== CHR28 – Helicase-like transcription factor CHR28, Arabidopsis thaliana ==

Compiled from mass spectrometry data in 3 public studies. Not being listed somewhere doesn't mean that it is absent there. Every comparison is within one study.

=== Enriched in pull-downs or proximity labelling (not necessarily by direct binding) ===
streptavidin pull-downs from 10-day-old Arabidopsis thaliana seedlings; ACINUS-TurboID vs TurboID-YFP control: 3.6× (n=3)
streptavidin pull-downs from 10-day-old Arabidopsis thaliana seedlings; ACINUSΔRSB-TurboID vs TurboID-YFP control: 3.4× (n=3)
streptavidin pull-downs from 10-day-old Arabidopsis thaliana seedlings; SR45-TurboID vs TurboID-YFP control: 3× (n=3)
biotin-labelled streptavidin pull-downs from transgenic Arabidopsis thaliana seedlings expressing nuclear TurboID-YFP; histone H2B-TurboID pull-down vs nuclear TurboID-YFP control: 3× (n=3)
GFP-trap pull-downs from nuclei of Arabidopsis thaliana shoot tissue; CHR4 pull-down vs YFP alone: quantified only in CHR4 bait (n=3)
GFP-trap pull-downs from nuclei of Arabidopsis thaliana shoot tissue; AP1 pull-down vs YFP alone: quantified only in AP1 bait (n=3)